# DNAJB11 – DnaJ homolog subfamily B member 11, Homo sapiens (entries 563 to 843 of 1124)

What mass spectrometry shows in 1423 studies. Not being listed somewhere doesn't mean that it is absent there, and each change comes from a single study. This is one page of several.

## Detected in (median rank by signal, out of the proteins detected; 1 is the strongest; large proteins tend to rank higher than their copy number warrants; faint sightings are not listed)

urothelial cells (Homo sapiens with BK polyomavirus): no. 1900 of 7500 (1 study)
U1 cells (Homo sapiens with Human immunodeficiency virus 1): no. 1700 of 6400 (1 study)
tonsil: no. 1300 of 3600 (2 studies, 1100 to 1500)
pheochromocytoma cells: no. 1300 of 3600 (1 study)
urothelial cells: no. 1900 of 7500 (1 study)
SUIT-2 cells: no. 1000 of 2300 (2 studies, 810 to 1300)
urothelial tumoroids: no. 1300 of 3800 (1 study)
PEER cells: no. 1300 of 3400 (1 study)
UMRC-2 cells: no. 1100 of 2400 (1 study)
SUM159PT cells: no. 1600 of 5600 (6 studies, 520 to 2400)
tumor pericytes: no. 1600 of 5600 (1 study)
liver microtissues: no. 790 of 1300 (1 study)
endothelial cells: no. 1400 of 4300 (1 study)
intestinal epithelial cell monolayers: no. 1600 of 5500 (1 study)
endometrial stromal cells: no. 780 of 1300 (1 study)
PC-3 and PC-3M cells: no. 1100 of 2600 (1 study)
LGG275 astrocytoma cells: no. 1600 of 5300 (1 study)
A549 cells (Homo sapiens with Simian adenovirus Y25 with Severe acute respiratory syndrome coronavirus 2): no. 1800 of 6400 (1 study)
Panc 10.05 cells: no. 1600 of 5500 (1 study)
honeycomb cyst airway: no. 1300 of 3500 (1 study)
intrahepatic cholangiocarcinoma cell lines: no. 1100 of 2700 (1 study)
SNU-423 cells: no. 1800 of 6600 (1 study)
hepatocyte-like cells: no. 1300 of 3300 (1 study)
low-grade serous ovarian cancer cells: no. 1300 of 3400 (1 study)
neural stem cell spheroids: no. 1100 of 2600 (1 study)
RCC4 cells: no. 1800 of 6300 (1 study)
OCI-AML3 cells: no. 1500 of 4300 (3 studies, 1100 to 1500)
A549 cells (Homo sapiens with Severe acute respiratory syndrome coronavirus 2): no. 1400 of 4100 (4 studies, 1100 to 2700)
intervertebral disc (Homo sapiens with Mycobacterium tuberculosis): no. 830 of 1400 (1 study)
gingival fibroblasts (Homo sapiens with Human alphaherpesvirus 1): no. 1600 of 5200 (1 study)
activated CD4+ T cells: no. 1300 of 3400 (1 study)
aortic valve: no. 1400 of 3800 (1 study)
Tig120 fibroblasts: no. 1300 of 3500 (1 study)
brain organoids (Homo sapiens with Oropouche virus): no. 1600 of 5200 (1 study)
LS1034 cells: no. 2000 of 7900 (1 study)
Patu-T cells: no. 1200 of 2800 (1 study)
lymph node: no. 1000 of 2000 (1 study)
HPAC cells: no. 1500 of 4300 (2 studies, 1100 to 1900)
macrophages: no. 1400 of 3900 (1 study)
Ewing sarcoma xenograft tumors (Homo sapiens with Mus musculus): no. 1700 of 5600 (1 study)
ABC-1 cells: no. 1300 of 3300 (1 study)
alveolar type 2 epithelial cells: no. 1200 of 2600 (1 study)
VCaP cells: no. 1800 of 6300 (2 studies, 1400 to 2300)
LX-2 cells: no. 2000 of 7300 (2 studies, 1600 to 2400)
MAST109 cells: no. 2100 of 8700 (1 study)
naive pluripotent stem cells: no. 1500 of 4300 (1 study)
cultured adipocytes: no. 1800 of 6000 (1 study)
MDA-MB-468 cells: no. 1700 of 5600 (5 studies, 1200 to 2800)
HCCLM3 cells: no. 1800 of 5800 (1 study)
colon goblet cells: no. 1900 of 6800 (1 study)
ACHN cells: no. 1400 of 3400 (1 study)
UPMM2 cells: no. 1300 of 3000 (1 study)
WPMY-1 cells: no. 1300 of 3100 (1 study)
colorectal tumor: no. 1500 of 4000 (5 studies, 1300 to 3000)
CHME3 cells: no. 1400 of 3800 (1 study)
kidney organoids: no. 1400 of 3800 (2 studies, 1400 to 1500)
myotubes: no. 1200 of 2500 (3 studies, 520 to 1400)
KURAMOCHI cells: no. 1700 of 5100 (1 study)
bronchoalveolar lavage fluid: no. 1600 of 4600 (1 study)
SK-MEL-239 cells: no. 1600 of 4700 (1 study)
pancreatic tumor stroma: no. 1000 of 1900 (1 study)
ChiPS4 cells: no. 1500 of 3900 (1 study)
HepaRG cells: no. 1100 of 2200 (2 studies)
MelJuSo cells: no. 1700 of 5000 (2 studies, 1400 to 1900)
neutrophils: no. 1300 of 2900 (5 studies, 840 to 1400)
LM2 cells: no. 2000 of 7400 (1 study)
heart: no. 1500 of 4200 (3 studies, 950 to 2500)
urothelial tumor cells: no. 1400 of 3700 (1 study)
PL45 cells: no. 1200 of 2500 (1 study)
Burkitt lymphoma tumor: no. 1700 of 4900 (1 study)
stem cell-derived cardiomyocyte aggregates: no. 1500 of 4000 (1 study)
786-O cells: no. 1100 of 2200 (1 study)
293T cells (Homo sapiens with Severe acute respiratory syndrome coronavirus 2): no. 2100 of 7600 (1 study)
MDA-MB-415 cells: no. 1500 of 4000 (1 study)
NT2-D1 cells: no. 1700 of 4800 (1 study)
VM-Cub-1 cells: no. 1200 of 2400 (1 study)
LM3 cells: no. 1700 of 5300 (1 study)
epidermis of skin equivalent: no. 1500 of 3700 (1 study)
SU-DIPGXIII cells: no. 1200 of 2600 (1 study)
RS4;11 cells: no. 1800 of 5800 (1 study)
KCNR cells: no. 2200 of 8700 (1 study)
HSB-2 cells: no. 1400 of 3300 (1 study)
memory T cells: no. 1800 of 5500 (1 study)
mesangial cells: no. 2000 of 6800 (1 study)
KM12 cells: no. 1800 of 5500 (2 studies, 1200 to 2400)
Caki-1 cells: no. 1400 of 3400 (1 study)
adipocytes: no. 1500 of 3700 (2 studies, 1100 to 1800)
HPB-ALL cells: no. 1400 of 3200 (1 study)
brown adipocytes: no. 1300 of 3100 (1 study)
right atrial appendage: no. 1500 of 3900 (1 study)
B cells: no. 1300 of 2900 (3 studies, 1100 to 1800)
hepatocyte spheroids: no. 1400 of 3200 (3 studies, 1200 to 1400)
epidermis: no. 1100 of 2100 (2 studies, 950 to 1300)
HEK293 Flp-In cells: no. 2200 of 8400 (1 study)
293T cells: no. 1800 of 5400 (2 studies, 1600 to 2000)
iPSC-derived dopaminergic neurons: no. 2300 of 8800 (1 study)
Hs 766T cells: no. 1200 of 2400 (2 studies, 1000 to 1400)
EA.hy926 cells: no. 2200 of 7900 (2 studies, 1500 to 2900)
temporal artery: no. 1600 of 4200 (1 study)
H460 cells: no. 1700 of 4800 (2 studies, 580 to 2800)
C3A cells: no. 1500 of 3400 (1 study)
2102Ep cells: no. 1400 of 3200 (1 study)
blood: no. 1400 of 3400 (1 study)
AML blasts: no. 1900 of 5800 (2 studies, 1300 to 2500)
fibroblasts (Homo sapiens with Murine respirovirus): no. 2100 of 7300 (1 study)
CD34+ hematopoietic stem/progenitor cells: no. 2100 of 7000 (1 study)
AsPC-1 cells: no. 1600 of 4000 (3 studies, 1500 to 1900)
PeTa cells: no. 1500 of 3700 (1 study)
MO3.13 cells: no. 1100 of 2000 (3 studies, 720 to 1400)
HFE145 cells: no. 1200 of 2400 (1 study)
VL-17A cells: no. 2000 of 6100 (1 study)
brainstem organoids: no. 1400 of 3000 (1 study)
thyroid gland: no. 1600 of 4100 (2 studies, 1500 to 1700)
medulloblastoma: no. 2200 of 7700 (2 studies, 1500 to 2900)
PANC-1 and stellate cell co-culture: no. 1200 of 2200 (1 study)
olfactory mucosa: no. 1500 of 3300 (1 study)
subcutaneous adipose tissue: no. 1800 of 4800 (2 studies, 1500 to 2100)
intervertebral disc: no. 960 of 1400 (1 study)
spleen: no. 1500 of 3200 (1 study)
SK-HEP-1 cells: no. 1600 of 3600 (1 study)
CD34+ bone marrow cells: no. 1700 of 4100 (1 study)
epithelium overlying fibroblastic foci: no. 1300 of 2500 (1 study)
iPSC-derived cardiomyocyte differentiation culture: no. 1700 of 4400 (1 study)
regulatory T cells: no. 1400 of 3100 (1 study)
prostate tumor xenograft: no. 1000 of 1500 (1 study)
THP-1 macrophages (Homo sapiens with Vaccinia virus): no. 2200 of 7200 (1 study)
A549 cells (Homo sapiens with Human adenovirus C serotype 5): no. 2000 of 5600 (1 study)
intestine: no. 1300 of 2400 (2 studies)
colon submucosa/wall: no. 1400 of 3000 (1 study)
pancreatic cancer cell lines: no. 1600 of 3500 (1 study)
right atrium: no. 1900 of 5200 (2 studies)
A673 cells: no. 2000 of 5900 (2 studies, 1400 to 2700)
diffuse intrinsic pontine glioma cells: no. 1500 of 3300 (1 study)
cultured breast cell line: no. 2200 of 6900 (1 study)
ALL-SIL cells: no. 1500 of 3300 (1 study)
skin: no. 1600 of 3600 (8 studies, middle half 1200 to 2000)
mitral valve: no. 1500 of 3000 (1 study)
chronic lymphocytic leukemia cells: no. 1600 of 3800 (3 studies, 1200 to 1700)
NCI-H660 cells: no. 2600 of 9500 (1 study)
amnion: no. 1200 of 2100 (1 study)
frontal lobe: no. 1500 of 3000 (1 study)
skin tumor: no. 2200 of 6500 (1 study)
MUTZ-3 cells: no. 1800 of 4200 (1 study)
embryoid bodies: no. 2300 of 7200 (1 study)
meninges: no. 1500 of 3100 (1 study)
P12-ICHIKAWA cells: no. 1600 of 3300 (1 study)
ovarian carcinoma: no. 1800 of 4400 (1 study)
thyroid: no. 1200 of 1900 (2 studies, 1100 to 1300)
paraganglioma: no. 1600 of 3500 (1 study)
MOLT-4 cells: no. 2100 of 5600 (2 studies, 1900 to 2200)
myocardium: no. 2100 of 6000 (1 study)
nasal epithelium ALI culture (Homo sapiens with Severe acute respiratory syndrome coronavirus 2): no. 1800 of 4300 (1 study)
H1688 cells: no. 1300 of 2200 (1 study)
renal proximal tubular epithelial cells: no. 2400 of 7500 (1 study)
EGI-1 cells: no. 2100 of 5800 (1 study)
renal proximal tubular epithelial cells (Homo sapiens with BK polyomavirus): no. 2400 of 7500 (1 study)
anterior lens capsule: no. 2000 of 5500 (1 study)
iPS cells: no. 1800 of 4300 (3 studies, 1100 to 2000)
prefrontal cortex: no. 2600 of 8500 (1 study)
kidney: no. 1700 of 3600 (6 studies, 990 to 2600)
fibroblastic foci: no. 1500 of 2700 (1 study)
HFFF-TERT fibroblasts (Homo sapiens with human cytomegalovirus): no. 2100 of 5800 (1 study)
osteoblasts: no. 2400 of 7100 (1 study)
CD4+CCR6+ T cells: no. 2000 of 5000 (1 study)
kidney tubulointerstitium: no. 2400 of 6800 (1 study)
epithelial cells: no. 1500 of 2900 (1 study)
JeKo-1 cells: no. 2200 of 5500 (1 study)
LNCaP-abl cells: no. 1300 of 1900 (1 study)
placental villi: no. 1700 of 3200 (1 study)
placental villi (Homo sapiens with Zika virus): no. 1700 of 3200 (1 study)
sputum: no. 1500 of 2600 (1 study)
RMG-1 cells: no. 1500 of 2500 (1 study)
colon organoids: no. 1700 of 3300 (3 studies, 1300 to 2000)
H9 embryonic stem cells: no. 2000 of 4600 (1 study)
craniopharyngioma: no. 1800 of 3600 (1 study)
gingival crevicular fluid (Homo sapiens with microbial community): no. 1500 of 2500 (1 study)
thrombus: no. 1400 of 2300 (1 study)
patient-derived tumoroids: no. 2400 of 6600 (1 study)
IMR-32 cells: no. 1700 of 3200 (1 study)
WaGa cells (Homo sapiens with Merkel cell polyomavirus): no. 1900 of 4200 (1 study)
hippocampus: no. 1900 of 4200 (3 studies, 1600 to 2000)
SCaBER cells: no. 2200 of 5400 (1 study)
cerebral cortex: no. 2200 of 5500 (4 studies, 1400 to 2600)
induced regulatory T cells: no. 1800 of 3500 (1 study)
interventricular septum: no. 2200 of 5400 (1 study)
glioblastoma tumor: no. 1700 of 3100 (1 study)
bone marrow leukemic blasts: no. 1400 of 2200 (1 study)
nasal epithelium ALI culture: no. 2000 of 4300 (1 study)
femoral artery: no. 1900 of 3600 (1 study)
tear fluid: no. 1800 of 3200 (2 studies, 1600 to 1900)
osteosarcoma cells: no. 2600 of 7100 (1 study)
high-grade glioma: no. 1900 of 3500 (2 studies, 1600 to 2100)
A549 cells (Homo sapiens with Influenza B virus): no. 2300 of 5300 (1 study)
left atrium: no. 2300 of 5300 (1 study)
D283 Med cells: no. 3100 of 9600 (1 study)
imBMEP-A cells: no. 1900 of 3500 (1 study)
ReN-derived astrocytes: no. 1600 of 2300 (1 study)
umbilical cord blood: no. 1500 of 2200 (1 study)
HFF cells infected with parasites (Toxoplasma gondii with Homo sapiens): no. 2100 of 4000 (1 study)
ES-2 cells: no. 2300 of 4800 (1 study)
conventional CD4+ T cells: no. 1800 of 3000 (1 study)
medulloblastoma tumor: no. 3000 of 8300 (1 study)
giant cell tumor of bone cells: no. 2800 of 7000 (1 study)
nasal mucosa: no. 2100 of 4000 (1 study)
H226 cells: no. 1900 of 3100 (1 study)
brain: no. 2600 of 5700 (2 studies, 2400 to 2800)
cortical plate: no. 1700 of 2600 (1 study)
HD-MB03 cells: no. 2300 of 4300 (2 studies, 2200 to 2300)
BJ fibroblasts: no. 1700 of 2500 (1 study)
naive T cells: no. 2500 of 5400 (1 study)
kidney cortex: no. 2400 of 4600 (2 studies, 1400 to 3300)
UPMD2 cells: no. 2000 of 3200 (1 study)
medulla oblongata: no. 1900 of 2900 (1 study)
CD3+ T cells: no. 2000 of 3100 (1 study)
H1792 cells: no. 1900 of 2900 (1 study)
small airway: no. 1800 of 2600 (1 study)
organotypic epidermis: no. 2900 of 6700 (1 study)
left ventricle: no. 2700 of 5600 (4 studies, 2600 to 4800)
carotid atherosclerotic plaque: no. 2400 of 4400 (1 study)
QBI-293 cells: no. 3100 of 7000 (1 study)
adrenal gland: no. 3000 of 6300 (3 studies, 1400 to 3600)
MDA-MB-231-LM2 cells: no. 2800 of 5600 (1 study)
white matter: no. 3200 of 6900 (1 study)
cerebellum: no. 2300 of 3800 (1 study)
frontal cortex: no. 2500 of 4100 (3 studies, 2100 to 2900)
premotor cortex: no. 2500 of 3700 (1 study)
temporal cortex: no. 2800 of 4800 (2 studies, 2600 to 3100)
substantia nigra: no. 2900 of 5000 (2 studies, 2500 to 3300)
skeletal muscle: no. 2900 of 4700 (3 studies, 1900 to 3400)
parietal cortex: no. 2500 of 3700 (1 study)
brainstem: no. 2700 of 4000 (1 study)
temporal lobe: no. 2600 of 3800 (1 study)
kidney tubules: no. 3000 of 5000 (1 study)
mammary xenograft tumor (Homo sapiens with Mus musculus): no. 5800 of 8300 (1 study)

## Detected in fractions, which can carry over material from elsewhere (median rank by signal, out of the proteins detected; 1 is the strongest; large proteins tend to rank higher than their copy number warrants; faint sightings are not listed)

NB-19 cells, culture medium: no. 15 of 750 (1 study)
Kelly cells, culture medium: no. 19 of 690 (1 study)
HEK293T cells, REEP5-positive ER membrane vesicles: no. 78 of 3700 (1 study)
myeloma plasma cells, cell surface: no. 71 of 2000 (1 study)
HEK293T cells, SEC61b-positive ER membrane vesicles: no. 79 of 1700 (1 study)
WI-26 fibroblasts, culture medium: no. 94 of 2000 (1 study)
BV-173 cells, cell surface: no. 130 of 2500 (1 study)
iPSC-derived astrocytes, culture medium: no. 160 of 3100 (1 study)
PANC-1 cells, culture medium: no. 140 of 2000 (2 studies, 130 to 160)
SH-SY5Y cells, extracellular neuromelanin-like granules: no. 140 of 1900 (1 study)
NCI-H2081 cells, culture medium: no. 140 of 1400 (1 study)
TOM-1 cells, cell surface: no. 180 of 2300 (1 study)
SK-OV-3 cells, extracellular vesicles: no. 130 of 1200 (1 study)
MDA-MB-231 cells, culture medium: no. 180 of 1900 (2 studies, 82 to 280)
RPMI 8226 cells, cell surface: no. 230 of 2900 (2 studies, 180 to 270)
SUP-B15 cells, cell surface: no. 200 of 2300 (1 study)
neuroblastoma xenograft, plasma membrane: no. 280 of 4300 (1 study)
fibroblasts, culture medium: no. 87 of 400 (1 study)
A431 cells, culture medium: no. 160 of 1100 (1 study)
NB-EBC1 cells, plasma membrane: no. 340 of 5000 (1 study)
SH-SY5Y cells, cell surface: no. 240 of 2300 (1 study)
EBV B lymphoblastoid cells, cell surface: no. 270 of 2700 (1 study)
16HBE14o- cells, microvesicles: no. 320 of 3800 (1 study)
HEK293F cells, microsomes: no. 310 of 3500 (1 study)
MIA PaCa-2 cells, culture medium: no. 270 of 2500 (3 studies, 220 to 440)
cerebral organoids, extracellular vesicles: no. 190 of 1300 (1 study)
MM.1S cells, cell surface: no. 290 of 2900 (1 study)
SEM cells, cell surface: no. 270 of 2400 (1 study)
L363 cells, cell surface: no. 320 of 3000 (1 study)
IMR-5 cells, plasma membrane: no. 400 of 4500 (1 study)
RS4;11 cells, cell surface: no. 320 of 2600 (1 study)
PC-3 cells, membranes: no. 420 of 4600 (1 study)
HEK293T cells, microsomes: no. 500 of 6400 (1 study)
H1975 cells, culture medium: no. 160 of 640 (1 study)
Kelly cells, plasma membrane: no. 380 of 3400 (1 study)
BEAS-2B cells, nucleus: no. 410 of 3600 (1 study)
BxPC-3 cells, culture medium: no. 350 of 2600 (1 study)
HCC4011 cells, culture medium: no. 200 of 850 (1 study)
THP-1 macrophages, lipid droplets: no. 280 of 1600 (1 study)
KOPN-8 cells, cell surface: no. 320 of 2100 (1 study)
K562 cells, lysosomes: no. 430 of 3700 (1 study)
HUVEC, culture medium: no. 400 of 3100 (1 study)
Caco-2 cells, culture medium: no. 330 of 2200 (1 study)
K562 cells, mitochondria: no. 400 of 3100 (1 study)
SK-N-AS cells, plasma membrane: no. 480 of 4400 (1 study)
JEG-3 cells, extracellular vesicles: no. 290 of 1600 (1 study)
HS-5 cells, culture medium: no. 320 of 1900 (1 study)